**Mouse lung polar metabolites 4 h after bilateral renal ischemia versus sham surgery (negative-ion LC-MS)**

Both renal pedicles of adult male C57BL/6 mice were clamped for 22 minutes to cause ischemic acute kidney injury, and lungs were collected 4 hours later. Control mice underwent the same laparotomy without clamping. The comparison asks how an injury to the kidneys affects the metabolism of a distant organ.

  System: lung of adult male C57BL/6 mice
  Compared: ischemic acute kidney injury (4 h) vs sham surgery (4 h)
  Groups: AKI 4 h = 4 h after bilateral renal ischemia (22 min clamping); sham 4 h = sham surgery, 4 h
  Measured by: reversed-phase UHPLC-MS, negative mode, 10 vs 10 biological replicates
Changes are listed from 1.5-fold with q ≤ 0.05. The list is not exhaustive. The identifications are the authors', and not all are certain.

Of 51 compounds tested, 1 was higher and 1 lower in “AKI 4 h” than in “sham 4 h”.

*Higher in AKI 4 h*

| Molecule | Fold |
| --- | --- |
| Allantoin | 3.1-fold |

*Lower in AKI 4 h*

| Molecule | Fold |
| --- | --- |
| Ribitol 5-phosphate | 1.6-fold |

Allantoin, formed in mice when uricase oxidises urate, is the clearest increase; it is often read as a sign of oxidative stress. Because the lungs were not perfused, rising plasma levels after loss of kidney function may also contribute.